Chorismate mutase 2 (CM2), Arabidopsis thaliana [Q9S7H4]

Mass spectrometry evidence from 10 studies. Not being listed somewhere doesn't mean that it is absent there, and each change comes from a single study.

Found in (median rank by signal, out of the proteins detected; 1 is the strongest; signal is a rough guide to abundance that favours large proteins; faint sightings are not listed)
root | #3000 of 7600 (3 studies, 2900 to 3200)
cell suspension culture | #3000 of 4800 (1 study)
seed | #3800 of 7800 (1 study)
seedling | #3600 of 6100 (3 studies, 3400 to 4000)
whole plant | #4700 of 7600 (2 studies, 3200 to 6200)

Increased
roots of Arabidopsis thaliana Col-0 seedlings | 300 mM mannitol vs control, 24 h | 1.9x (n=4)
seedlings of Arabidopsis thaliana Col-0 | 150 mM NaCl for 2 days vs untreated, in Col-0 | quantified only in Col-0 salt (n=3)
Arabidopsis thaliana Col-0 plants | nitrogen starvation vs control with nitrogen | 2.5x (n=4)
Arabidopsis thaliana plants | nitrogen starvation vs control with nitrogen, in atg7 knockout | 3.2x (n=4)
Arabidopsis thaliana plants | nitrogen starvation vs control with nitrogen, in atg8 nine-gene mutant | 1.9x (n=4)